# Succinate-semialdehyde dehydrogenase (aldh5a1) in Danio rerio

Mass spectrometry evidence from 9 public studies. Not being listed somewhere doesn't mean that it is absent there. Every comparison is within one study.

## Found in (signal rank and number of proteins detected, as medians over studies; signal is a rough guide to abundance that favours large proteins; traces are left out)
sperm | rank 630 of 4700 (1 study)
liver | rank 820 of 5200 (1 study)
tectum and habenula | rank 350 of 720 (1 study)
larva | rank 1400 of 6000 (1 study)
atrium | rank 1600 of 5300 (1 study)
ventricle | rank 1800 of 5000 (1 study)
eye | rank 1600 of 2700 (1 study)
larval trunk | rank 3500 of 5700 (1 study)
PAC2 cells | rank 4200 of 6400 (1 study)
embryo | rank 5200 of 7700 (1 study)

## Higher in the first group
whole eyes of adult zebrafish; bbs1 knockout vs wild type: 2.2× (n=4)
zebrafish PAC2 embryonic cell line cultured cells; day 14 (stationary phase) vs day 8 (exponential phase): 1.8× (n=4)
zebrafish PAC2 embryonic cell line cultured cells; day 28 (late stationary phase) vs day 4 (early exponential phase): 2.7× (n=3)
zebrafish PAC2 embryonic cell line cultured cells; day 18 (early stationary phase) vs day 7 (mid-exponential phase): 2.1× (n=3)